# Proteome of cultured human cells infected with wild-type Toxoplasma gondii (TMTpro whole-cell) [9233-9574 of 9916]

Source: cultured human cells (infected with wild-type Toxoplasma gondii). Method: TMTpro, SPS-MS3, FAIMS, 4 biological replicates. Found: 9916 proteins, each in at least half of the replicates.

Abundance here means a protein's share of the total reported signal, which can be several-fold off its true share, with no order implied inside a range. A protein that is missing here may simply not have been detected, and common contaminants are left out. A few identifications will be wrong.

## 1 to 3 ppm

| Symbol | Name | Matched species |
| --- | --- | --- |
| AAGAB | Alpha- and gamma-adaptin-binding protein p34 | Homo sapiens |
| ABCA3 | Phospholipid-transporting ATPase ABCA3 | Homo sapiens |
| ACTR6 | Actin-related protein 6 | Homo sapiens |
| ADAMTS1 | A disintegrin and metalloproteinase with thrombospondin motifs 1 | Homo sapiens |
| AGTPBP1 | Cytosolic carboxypeptidase 1 | Homo sapiens |
| AKNA | Microtubule organization protein AKNA | Homo sapiens |
| ANKMY2 | Ankyrin repeat and MYND domain-containing protein 2 | Homo sapiens |
| AP1G2 | AP-1 complex subunit gamma-like 2 | Homo sapiens |
| ARID3A | AT-rich interactive domain-containing protein 3A | Homo sapiens |
| ARID5B | AT-rich interactive domain-containing protein 5B | Homo sapiens |
| ASL | Argininosuccinate lyase | Homo sapiens |
| ATG16L1 | Autophagy-related protein 16-1 | Homo sapiens |
| ATG2A | Autophagy-related protein 2 homolog A | Homo sapiens |
| ATM | Serine-protein kinase ATM | Homo sapiens |
| ATP23 | Mitochondrial inner membrane protease ATP23 homolog | Homo sapiens |
| BCL2L11 | Bcl-2-like protein 11 | Homo sapiens |
| BCL9 | B-cell CLL/lymphoma 9 protein | Homo sapiens |
| BDH1 | D-beta-hydroxybutyrate dehydrogenase, mitochondrial | Homo sapiens |
| BEGAIN | Brain-enriched guanylate kinase-associated protein | Homo sapiens |
| BICRA | BRD4-interacting chromatin-remodeling complex-associated protein | Homo sapiens |
| BMP5 | Bone morphogenetic protein 5 | Homo sapiens |
| BRF2 | Transcription factor IIIB 50 kDa subunit | Homo sapiens |
| C3orf33 | Protein C3orf33 | Homo sapiens |
| CACUL1 | CDK2-associated and cullin domain-containing protein 1 | Homo sapiens |
| CASP8 | Caspase-8 | Homo sapiens |
| CCND3 | G1/S-specific cyclin-D3 | Homo sapiens |
| CD63 | CD63 antigen | Homo sapiens |
| CDKN2C | Cyclin-dependent kinase 4 inhibitor C | Homo sapiens |
| CENPI | Centromere protein I | Homo sapiens |
| CENPN | Centromere protein N | Homo sapiens |
| CEP192 | Centrosomal protein of 192 kDa | Homo sapiens |
| CERCAM | Inactive glycosyltransferase 25 family member 3 | Homo sapiens |
| CFAP97 | Cilia- and flagella-associated protein 97 | Homo sapiens |
| CHSY1 | Chondroitin sulfate synthase 1 | Homo sapiens |
| CLTCL1 | Clathrin heavy chain 2 | Homo sapiens |
| COG3 | Conserved oligomeric Golgi complex subunit 3 | Homo sapiens |
| CSPP1 | Centrosome and spindle pole-associated protein 1 | Homo sapiens |
| CUTC | Copper homeostasis protein cutC homolog | Homo sapiens |
| DCAF10 | DDB1- and CUL4-associated factor 10 | Homo sapiens |
| DCAF12 | DDB1- and CUL4-associated factor 12 | Homo sapiens |
| DCAF6 | DDB1- and CUL4-associated factor 6 | Homo sapiens |
| DCAF8/PEX19 | DDB1- and CUL4-associated factor 8 | Homo sapiens |
| DDX11/DDX12P | ATP-dependent DNA helicase DDX11 | Homo sapiens |
| DGCR6/DGCR6L | Protein DGCR6 | Homo sapiens |
| DLX1 | Homeobox protein DLX-1 | Homo sapiens |
| DNAJB6/DNAJB8 | DnaJ homolog subfamily B member 6 | Homo sapiens |
| DOCK5 | Dedicator of cytokinesis protein 5 | Homo sapiens |
| DPH2 | 2-(3-amino-3-carboxypropyl)histidine synthase subunit 2 | Homo sapiens |
| DYM | Dymeclin | Homo sapiens |
| EBF3/EBF1/EBF4/… | Transcription factor COE3 | Homo sapiens |
| EDRF1 | Erythroid differentiation-related factor 1 | Homo sapiens |
| EIPR1 | EARP and GARP complex-interacting protein 1 | Homo sapiens |
| ELMO2 | Engulfment and cell motility protein 2 | Homo sapiens |
| ESCO1 | N-acetyltransferase ESCO1 | Homo sapiens |
| EVI5 | Ecotropic viral integration site 5 protein homolog | Homo sapiens |
| FAM117B | Protein FAM117B | Homo sapiens |
| FAM120C | Constitutive coactivator of PPAR-gamma-like protein 2 | Homo sapiens |
| FAM169A | Soluble lamin-associated protein of 75 kDa | Homo sapiens |
| FAM76B | Protein FAM76B | Homo sapiens |
| FAM8A1 | Protein FAM8A1 | Homo sapiens |
| FAT4 | Protocadherin Fat 4 | Homo sapiens |
| FHL3 | Four and a half LIM domains protein 3 | Homo sapiens |
| FRMD8/FRMD8P1 | FERM domain-containing protein 8 | Homo sapiens |
| FUT8 | Alpha-(1,6)-fucosyltransferase | Homo sapiens |
| GAS2L1 | GAS2-like protein 1 | Homo sapiens |
| GEMIN4 | Gem-associated protein 4 | Homo sapiens |
| GNPTAB | N-acetylglucosamine-1-phosphotransferase subunits alpha/beta | Homo sapiens |
| GOLGA7 | Golgin subfamily A member 7 | Homo sapiens |
| GPANK1 | G patch domain and ankyrin repeat-containing protein 1 | Homo sapiens |
| GRAMD1B | Protein Aster-B | Homo sapiens |
| GRB10 | Growth factor receptor-bound protein 10 | Homo sapiens |
| GTPBP2 | GTP-binding protein 2 | Homo sapiens |
| HAUS7 | HAUS augmin-like complex subunit 7 | Homo sapiens |
| HDAC6 | Protein deacetylase HDAC6 | Homo sapiens |
| HERC5 | E3 ISG15--protein ligase HERC5 | Homo sapiens |
| HJURP | Holliday junction recognition protein | Homo sapiens |
| HOXD9 | Homeobox protein Hox-D9 | Homo sapiens |
| HSD17B11 | Estradiol 17-beta-dehydrogenase 11 | Homo sapiens |
| HTRA3 | Serine protease HTRA3 | Homo sapiens |
| HTT | Huntingtin | Homo sapiens |
| IBTK | Inhibitor of Bruton tyrosine kinase | Homo sapiens |
| INO80B | INO80 complex subunit B | Homo sapiens |
| KDM4B | Lysine-specific demethylase 4B | Homo sapiens |
| KIAA0319L | Dyslexia-associated protein KIAA0319-like protein | Homo sapiens |
| L3MBTL3 | Lethal(3)malignant brain tumor-like protein 3 | Homo sapiens |
| LAGE3 | EKC/KEOPS complex subunit LAGE3 | Homo sapiens |
| LRP8 | Low-density lipoprotein receptor-related protein 8 | Homo sapiens |
| LYPLA2 | Acyl-protein thioesterase 2 | Homo sapiens |
| LYSMD2 | LysM and putative peptidoglycan-binding domain-containing protein 2 | Homo sapiens |
| MAOB | Amine oxidase [flavin-containing] B | Homo sapiens |
| MAP3K11 | Mitogen-activated protein kinase kinase kinase 11 | Homo sapiens |
| MAPK7 | Mitogen-activated protein kinase 7 | Homo sapiens |
| MARCHF6 | E3 ubiquitin-protein ligase MARCHF6 | Homo sapiens |
| MCM9 | DNA helicase MCM9 | Homo sapiens |
| MED13L | Mediator of RNA polymerase II transcription subunit 13-like | Homo sapiens |
| MED23 | Mediator of RNA polymerase II transcription subunit 23 | Homo sapiens |
| MED7 | Mediator of RNA polymerase II transcription subunit 7 | Homo sapiens |
| METTL5 | rRNA N(6)-adenosine-methyltransferase METTL5 | Homo sapiens |
| METTL9 | Protein-L-histidine N-pros-methyltransferase | Homo sapiens |
| MINK1 | Misshapen-like kinase 1 | Homo sapiens |
| MITD1 | MIT domain-containing protein 1 | Homo sapiens |
| MMADHC | Cobalamin trafficking protein CblD | Homo sapiens |
| MRPS24 | Small ribosomal subunit protein uS3m | Homo sapiens |
| MSL2 | E3 ubiquitin-protein ligase MSL2 | Homo sapiens |
| MTRR | Methionine synthase reductase | Homo sapiens |
| MYH10 | Myosin-10 | Homo sapiens |
| NADK | NAD kinase | Homo sapiens |
| NAE1 | NEDD8-activating enzyme E1 regulatory subunit | Homo sapiens |
| NAIF1 | Nuclear apoptosis-inducing factor 1 | Homo sapiens |
| NCAPG2 | Condensin-2 complex subunit G2 | Homo sapiens |
| NEDD4L | E3 ubiquitin-protein ligase NEDD4-like | Homo sapiens |
| NEIL2 | Endonuclease 8-like 2 | Homo sapiens |
| NEURL4 | Neuralized-like protein 4 | Homo sapiens |
| NLRX1 | NLR family member X1 | Homo sapiens |
| NXT1 | NTF2-related export protein 1 | Homo sapiens |
| OSBPL2 | Oxysterol-binding protein-related protein 2 | Homo sapiens |
| OSTF1 | Osteoclast-stimulating factor 1 | Homo sapiens |
| PAK4 | Serine/threonine-protein kinase PAK 4 | Homo sapiens |
| PARD6B | Partitioning defective 6 homolog beta | Homo sapiens |
| PARP4 | Protein mono-ADP-ribosyltransferase PARP4 | Homo sapiens |
| PATJ | InaD-like protein | Homo sapiens |
| PCDH7 | Protocadherin-7 | Homo sapiens |
| PCID2 | PCI domain-containing protein 2 | Homo sapiens |
| PDLIM2 | PDZ and LIM domain protein 2 | Homo sapiens |
| PDLIM3 | PDZ and LIM domain protein 3 | Homo sapiens |
| PDSS2 | All trans-polyprenyl-diphosphate synthase PDSS2 | Homo sapiens |
| PHACTR2 | Phosphatase and actin regulator 2 | Homo sapiens |
| PHKB | Phosphorylase b kinase regulatory subunit beta | Homo sapiens |
| PIK3CA | Phosphatidylinositol 4,5-bisphosphate 3-kinase catalytic subunit alpha isoform | Homo sapiens |
| PITPNM1 | Membrane-associated phosphatidylinositol transfer protein 1 | Homo sapiens |
| PLAU | Urokinase-type plasminogen activator | Homo sapiens |
| PLEKHM2 | Pleckstrin homology domain-containing family M member 2 | Homo sapiens |
| PLXDC2 | Plexin domain-containing protein 2 | Homo sapiens |
| PMS1 | PMS1 protein homolog 1 | Homo sapiens |
| POMT2 | Protein O-mannosyl-transferase 2 | Homo sapiens |
| PPCS | Phosphopantothenate--cysteine ligase | Homo sapiens |
| PPP1R12B | Protein phosphatase 1 regulatory subunit 12B | Homo sapiens |
| PPP1R21 | Protein phosphatase 1 regulatory subunit 21 | Homo sapiens |
| PPP2CB | Serine/threonine-protein phosphatase 2A catalytic subunit beta isoform | Homo sapiens |
| PPT2 | Lysosomal thioesterase PPT2 | Homo sapiens |
| PRAG1 | Inactive tyrosine-protein kinase PRAG1 | Homo sapiens |
| PRKAR1B | cAMP-dependent protein kinase type I-beta regulatory subunit | Homo sapiens |
| PRKD2 | Serine/threonine-protein kinase D2 | Homo sapiens |
| PTDSS2 | Phosphatidylserine synthase 2 | Homo sapiens |
| PTOV1 | Prostate tumor-overexpressed gene 1 protein | Homo sapiens |
| RAB34 | Ras-related protein Rab-34, isoform NARR | Homo sapiens |
| RBAK | RB-associated KRAB zinc finger protein | Homo sapiens |
| RBBP8 | DNA endonuclease RBBP8 | Homo sapiens |
| RECQL5 | ATP-dependent DNA helicase Q5 | Homo sapiens |
| RFTN1 | Raftlin | Homo sapiens |
| RFXAP | Regulatory factor X-associated protein | Homo sapiens |
| RNF19A | E3 ubiquitin-protein ligase RNF19A | Homo sapiens |
| RPGRIP1L | Protein fantom | Homo sapiens |
| RXRA | Retinoic acid receptor RXR-alpha | Homo sapiens |
| RXYLT1 | Ribitol-5-phosphate xylosyltransferase 1 | Homo sapiens |
| SAC3D1 | SAC3 domain-containing protein 1 | Homo sapiens |
| SAPCD2 | Suppressor APC domain-containing protein 2 | Homo sapiens |
| SCLT1 | Sodium channel and clathrin linker 1 | Homo sapiens |
| SEC61G | Protein transport protein Sec61 subunit gamma | Homo sapiens |
| SELENBP1 | Methanethiol oxidase | Homo sapiens |
| SGSM3 | Small G protein signaling modulator 3 | Homo sapiens |
| SH3TC1 | SH3 domain and tetratricopeptide repeat-containing protein 1 | Homo sapiens |
| SIK3 | Serine/threonine-protein kinase SIK3 | Homo sapiens |
| SIRPA | Tyrosine-protein phosphatase non-receptor type substrate 1 | Homo sapiens |
| SIX4 | Homeobox protein SIX4 | Homo sapiens |
| SLC25A25 | Mitochondrial adenyl nucleotide antiporter SLC25A25 | Homo sapiens |
| SLC6A15 | Sodium-dependent neutral amino acid transporter B(0)AT2 | Homo sapiens |
| SLCO3A1 | Solute carrier organic anion transporter family member 3A1 | Homo sapiens |
| SLCO4A1 | Solute carrier organic anion transporter family member 4A1 | Homo sapiens |
| SLX4 | Structure-specific endonuclease subunit SLX4 | Homo sapiens |
| SMPD4 | Sphingomyelin phosphodiesterase 4 | Homo sapiens |
| SMYD2 | N-lysine methyltransferase SMYD2 | Homo sapiens |
| SNUPN | Snurportin-1 | Homo sapiens |
| SP3 | Transcription factor Sp3 | Homo sapiens |
| SPHK1 | Sphingosine kinase 1 | Homo sapiens |
| SPIRE1 | Protein spire homolog 1 | Homo sapiens |
| SPTBN5 | Spectrin beta chain, non-erythrocytic 5 | Homo sapiens |
| SVBP | Small vasohibin-binding protein | Homo sapiens |
| SYNC | Syncoilin | Homo sapiens |
| SYNJ2 | Synaptojanin-2 | Homo sapiens |
| TAF2 | Transcription initiation factor TFIID subunit 2 | Homo sapiens |
| TAF8 | Transcription initiation factor TFIID subunit 8 | Homo sapiens |
| TANGO6 | Transport and Golgi organization protein 6 homolog | Homo sapiens |
| TAOK3 | Serine/threonine-protein kinase TAO3 | Homo sapiens |
| TBC1D10A | TBC1 domain family member 10A | Homo sapiens |
| TBC1D9B | TBC1 domain family member 9B | Homo sapiens |
| TCTN3 | Tectonic-3 | Homo sapiens |
| TGGT1_203665 | Uncharacterized protein | Toxoplasma gondii |
| TGGT1_203760 | Uncharacterized protein | Toxoplasma gondii |
| TGGT1_207200 | Uncharacterized protein | Toxoplasma gondii |
| TGGT1_207900 | B-related factor 1 | Toxoplasma gondii |
| TGGT1_209640 | Uncharacterized protein | Toxoplasma gondii |
| TGGT1_211390 | THIF-type NAD/FAD binding fold domain-containing protein | Toxoplasma gondii |
| TGGT1_212780 | Uncharacterized protein | Toxoplasma gondii |
| TGGT1_212860 | Transcription factor E(Y)2 | Toxoplasma gondii |
| TGGT1_212990 | Plasma-membrane choline transporter | Toxoplasma gondii |
| TGGT1_213680 | MmgE/PrpD family protein | Toxoplasma gondii |
| TGGT1_214130 | Uncharacterized protein | Toxoplasma gondii |
| TGGT1_214530 | DnaJ domain-containing protein | Toxoplasma gondii |
| TGGT1_214850 | 1-deoxy-D-xylulose 5-phosphate reductoisomerase, apicoplastic | Toxoplasma gondii |
| TGGT1_218230 | Putative histone lysine methyltransferase, SET | Toxoplasma gondii |
| TGGT1_220200 | Uncharacterized protein | Toxoplasma gondii |
| TGGT1_221190 | Putative mrna cleavage factor family protein | Toxoplasma gondii |
| TGGT1_221350 | Copper transport protein | Toxoplasma gondii |
| TGGT1_224730 | Uncharacterized protein | Toxoplasma gondii |
| TGGT1_224830 | Uncharacterized protein | Toxoplasma gondii |
| TGGT1_226050 | RBR-type E3 ubiquitin transferase | Toxoplasma gondii |
| TGGT1_226900 | SSXT (Amine-terminal region) protein | Toxoplasma gondii |
| TGGT1_226920A | Uncharacterized protein | Toxoplasma gondii |
| TGGT1_226920B | Uncharacterized protein | Toxoplasma gondii |
| TGGT1_227780 | Transmembrane protein | Toxoplasma gondii |
| TGGT1_228690 | Phosphatidylinositol 3-and 4-kinase | Toxoplasma gondii |
| TGGT1_229380 | LRAT domain-containing protein | Toxoplasma gondii |
| TGGT1_230630 | RNA-editing substrate-binding complex 6 protein domain-containing protein | Toxoplasma gondii |
| TGGT1_232100 | RAP domain-containing protein | Toxoplasma gondii |
| TGGT1_232400 | PAN domain-containing protein | Toxoplasma gondii |
| TGGT1_232530 | Helicase C-terminal domain-containing protein | Toxoplasma gondii |
| TGGT1_233490 | Uncharacterized protein | Toxoplasma gondii |
| TGGT1_234670 | Actin-like family protein | Toxoplasma gondii |
| TGGT1_235478 | Pantothenate kinase | Toxoplasma gondii |
| TGGT1_236640 | Zinc finger, C3HC4 type (RING finger) domain-containing protein | Toxoplasma gondii |
| TGGT1_237410 | Protein phosphatase 2C domain-containing protein | Toxoplasma gondii |
| TGGT1_238080 | HIT-type domain-containing protein | Toxoplasma gondii |
| TGGT1_238170 | Uncharacterized protein | Toxoplasma gondii |
| TGGT1_240960 | AIG2 family protein | Toxoplasma gondii |
| TGGT1_244680 | tRNA-specific adenosine deaminase 1 | Toxoplasma gondii |
| TGGT1_247380 | LEM3/CDC50 family protein | Toxoplasma gondii |
| TGGT1_253810 | Uncharacterized protein | Toxoplasma gondii |
| TGGT1_254250 | PRELI family protein | Toxoplasma gondii |
| TGGT1_254830 | Methyltransferase | Toxoplasma gondii |
| TGGT1_254910 | Uncharacterized protein | Toxoplasma gondii |
| TGGT1_258630 | Translation initiation factor IF-3 protein | Toxoplasma gondii |
| TGGT1_262120 | IQ calmodulin-binding motif domain-containing protein | Toxoplasma gondii |
| TGGT1_262420 | AP2 domain transcription factor APVIIb-1/ADA2-B | Toxoplasma gondii |
| TGGT1_263085 | C3HC-type domain-containing protein | Toxoplasma gondii |
| TGGT1_264690 | Putative cyclin 4 | Toxoplasma gondii |
| TGGT1_265500 | Chloride channel protein | Toxoplasma gondii |
| TGGT1_267280 | Uncharacterized protein | Toxoplasma gondii |
| TGGT1_268390 | Uncharacterized protein | Toxoplasma gondii |
| TGGT1_270000 | NAD dependent epimerase/dehydratase family protein | Toxoplasma gondii |
| TGGT1_271460 | Serine aminopeptidase S33 domain-containing protein | Toxoplasma gondii |
| TGGT1_271625A | Serine--tRNA ligase | Toxoplasma gondii |
| TGGT1_273350 | Molybdopterin converting factor, subunit 2 protein | Toxoplasma gondii |
| TGGT1_278280 | WD domain, G-beta repeat-containing protein | Toxoplasma gondii |
| TGGT1_278815 | Uncharacterized protein | Toxoplasma gondii |
| TGGT1_285490 | Helix-hairpin-helix motif domain-containing protein | Toxoplasma gondii |
| TGGT1_286190 | Transmembrane protein | Toxoplasma gondii |
| TGGT1_288950 | AP2 domain transcription factor AP2IX-4 | Toxoplasma gondii |
| TGGT1_289050 | non-specific serine/threonine protein kinase | Toxoplasma gondii |
| TGGT1_291030 | RING-type E3 ubiquitin transferase | Toxoplasma gondii |
| TGGT1_291350 | Uncharacterized protein | Toxoplasma gondii |
| TGGT1_293220 | protein S-acyltransferase | Toxoplasma gondii |
| TGGT1_293680 | Transmembrane protein | Toxoplasma gondii |
| TGGT1_295380 | Uncharacterized protein | Toxoplasma gondii |
| TGGT1_299190 | B-box zinc finger domain-containing protein | Toxoplasma gondii |
| TGGT1_305230 | Uncharacterized protein | Toxoplasma gondii |
| TGGT1_306550 | Transmembrane protein | Toxoplasma gondii |
| TGGT1_306640 | t-SNARE coiled-coil homology domain-containing protein | Toxoplasma gondii |
| TGGT1_309170 | TAF7-like RNA polymerase II TAF7L | Toxoplasma gondii |
| TGGT1_309280 | Zinc finger, C3HC4 type (RING finger) domain-containing protein | Toxoplasma gondii |
| TGGT1_311060 | Metal-dependent phosphohydrolase HD domain-containing protein | Toxoplasma gondii |
| TGGT1_311070 | RRM domain-containing protein | Toxoplasma gondii |
| TGGT1_311180 | Uncharacterized protein | Toxoplasma gondii |
| TGGT1_311390 | tRNA (guanine(9)-N(1))-methyltransferase | Toxoplasma gondii |
| TGGT1_312650 | Uncharacterized protein | Toxoplasma gondii |
| TGGT1_312840 | Uncharacterized protein | Toxoplasma gondii |
| TGGT1_316620 | WD domain, G-beta repeat-containing protein | Toxoplasma gondii |
| TGS1 | Trimethylguanosine synthase | Homo sapiens |
| TIMP2 | Metalloproteinase inhibitor 2 | Homo sapiens |
| TMEM177 | Transmembrane protein 177 | Homo sapiens |
| TOP3B | DNA topoisomerase 3-beta-1 | Homo sapiens |
| TOR3A | Torsin-3A | Homo sapiens |
| TSR2 | Pre-rRNA-processing protein TSR2 homolog | Homo sapiens |
| TTN | Titin | Homo sapiens |
| TUBGCP3 | Gamma-tubulin complex component 3 | Homo sapiens |
| URGCP | Up-regulator of cell proliferation | Homo sapiens |
| WDR11 | WD repeat-containing protein 11 | Homo sapiens |
| WDR7 | WD repeat-containing protein 7 | Homo sapiens |
| WDR91 | WD repeat-containing protein 91 | Homo sapiens |
| WRAP53 | Telomerase Cajal body protein 1 | Homo sapiens |
| YAF2 | YY1-associated factor 2 | Homo sapiens |
| YTHDF3 | YTH domain-containing family protein 3 | Homo sapiens |
| ZDHHC17 | Palmitoyltransferase ZDHHC17 | Homo sapiens |
| ZNF276 | Zinc finger protein 276 | Homo sapiens |
| ZNF362 | Zinc finger protein 362 | Homo sapiens |
| ZNF45 | Zinc finger protein 45 | Homo sapiens |
| ZNF584 | Zinc finger protein 584 | Homo sapiens |
| ZNF655 | Zinc finger protein 655 | Homo sapiens |
| ZNF672 | Zinc finger protein 672 | Homo sapiens |
| ZNF706 | Zinc finger protein 706 | Homo sapiens |
| ZNHIT2 | Zinc finger HIT domain-containing protein 2 | Homo sapiens |
| ZSCAN26 | Zinc finger and SCAN domain-containing protein 26 | Homo sapiens |
| ZSCAN5A/ZSCAN5DP | Zinc finger and SCAN domain-containing protein 5A | Homo sapiens |
| ZZEF1 | Zinc finger ZZ-type and EF-hand domain-containing protein 1 | Homo sapiens |

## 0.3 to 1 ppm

| Gene | Protein name | Organism |
| --- | --- | --- |
| ABHD4 | (Lyso)-N-acylphosphatidylethanolamine lipase | Homo sapiens |
| AMPD2 | AMP deaminase 2 | Homo sapiens |
| ANKRD26 | Ankyrin repeat domain-containing protein 26 | Homo sapiens |
| AP1AR | AP-1 complex-associated regulatory protein | Homo sapiens |
| AP3S1 | AP-3 complex subunit sigma-1 | Homo sapiens |
| ARHGAP18 | Rho GTPase-activating protein 18 | Homo sapiens |
| ARHGAP26 | Rho GTPase-activating protein 26 | Homo sapiens |
| BLTP1 | Bridge-like lipid transfer protein family member 1 | Homo sapiens |
| CEP120 | Centrosomal protein of 120 kDa | Homo sapiens |
| CLIC3 | Chloride intracellular channel protein 3 | Homo sapiens |
| FZD2/FZD7 | Frizzled-2 | Homo sapiens |
| GIGYF1 | GRB10-interacting GYF protein 1 | Homo sapiens |
| HERC4 | Probable E3 ubiquitin-protein ligase HERC4 | Homo sapiens |
| IKZF5 | Zinc finger protein Pegasus | Homo sapiens |
| IPPK | Inositol-pentakisphosphate 2-kinase | Homo sapiens |
| ITPA | Inosine triphosphate pyrophosphatase | Homo sapiens |
| KATNBL1 | KATNB1-like protein 1 | Homo sapiens |
| NF1 | Neurofibromin | Homo sapiens |
| ORC4 | Origin recognition complex subunit 4 | Homo sapiens |
| PBX2 | Pre-B-cell leukemia transcription factor 2 | Homo sapiens |
| PI4KA | Phosphatidylinositol 4-kinase alpha | Homo sapiens |
| PPRC1 | Peroxisome proliferator-activated receptor gamma coactivator-related protein 1 | Homo sapiens |
| PRKACB | cAMP-dependent protein kinase catalytic subunit beta | Homo sapiens |
| SLC25A20 | Mitochondrial carnitine/acylcarnitine carrier protein | Homo sapiens |
| SMYD5 | Protein-lysine N-trimethyltransferase SMYD5 | Homo sapiens |
| SPOCK1 | Testican-1 | Homo sapiens |
| TGGT1_213388 | Uncharacterized protein | Toxoplasma gondii |
| TGGT1_214430 | Uncharacterized protein | Toxoplasma gondii |
| TGGT1_220520 | Uncharacterized protein | Toxoplasma gondii |
| TGGT1_256920 | Phosphatidylinositol-4-phosphate 5-Kinase | Toxoplasma gondii |
| TGGT1_259130 | 4-hydroxybenzoate polyprenyltransferase, mitochondrial | Toxoplasma gondii |
| TGGT1_262130 | Uncharacterized protein | Toxoplasma gondii |
| TGGT1_262933 | Uncharacterized protein | Toxoplasma gondii |
| TGGT1_270190 | Protein phosphatase 2C domain-containing protein | Toxoplasma gondii |
| TGGT1_278230 | Geranylgeranyl transferase type II subunit beta | Toxoplasma gondii |
| TGGT1_293350 | Mitochondrial carrier superfamily protein | Toxoplasma gondii |
| TGGT1_310970 | Serine-rich adhesin platelets domain-containing | Toxoplasma gondii |
| TGGT1_311150 | SURF1-like protein | Toxoplasma gondii |
| TGGT1_312580 | Uncharacterized protein | Toxoplasma gondii |
| TGGT1_313280 | Probable cytosolic iron-sulfur protein assembly protein CIAO1 homolog | Toxoplasma gondii |
| TGGT1_315290 | Uncharacterized protein | Toxoplasma gondii |
| TGGT1_319320 | Uncharacterized protein | Toxoplasma gondii |
| TMEM131L | Transmembrane protein 131-like | Homo sapiens |
| TTC19 | Tetratricopeptide repeat protein 19, mitochondrial | Homo sapiens |
| ZKSCAN2 | Zinc finger protein with KRAB and SCAN domains 2 | Homo sapiens |
| ZKSCAN8 | Zinc finger protein with KRAB and SCAN domains 8 | Homo sapiens |
| ZNF564 | Zinc finger protein 564 | Homo sapiens |
| ZNF8 | Zinc finger protein 8 | Homo sapiens |